**Bacillus subtilis mnmA, tRNA-specific 2-thiouridylase MnmA**

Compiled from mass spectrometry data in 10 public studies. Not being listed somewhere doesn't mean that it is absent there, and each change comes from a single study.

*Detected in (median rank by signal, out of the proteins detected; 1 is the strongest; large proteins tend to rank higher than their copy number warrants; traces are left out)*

spores	#400 of 1500 (2 studies, 370 to 440)
spores and germinating cells	#510 of 1500 (1 study)
pellicle biofilm	#850 of 2500 (1 study)
cultured cells	#760 of 1700 (6 studies, 350 to 1100)

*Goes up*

ymcA deletion vs wild type, late exponential phase, in Bacillus subtilis 168 cells grown in LB: 2-fold (n=4)
ymcA deletion vs (p)ppGpp0 parent, late exponential phase, in Bacillus subtilis 168 cells grown in LB: 2-fold (n=4)